Title: 30S ribosomal protein S20, chloroplastic (LOC100499656), Glycine max [C6SV60]

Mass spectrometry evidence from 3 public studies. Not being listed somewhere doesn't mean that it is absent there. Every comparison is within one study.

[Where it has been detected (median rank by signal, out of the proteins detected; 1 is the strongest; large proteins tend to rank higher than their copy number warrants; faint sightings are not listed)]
  leaf  #1100 of 7200 (1 study)
  root  #2800 of 5500 (1 study)
  alternative protein food  #2600 of 4300 (1 study)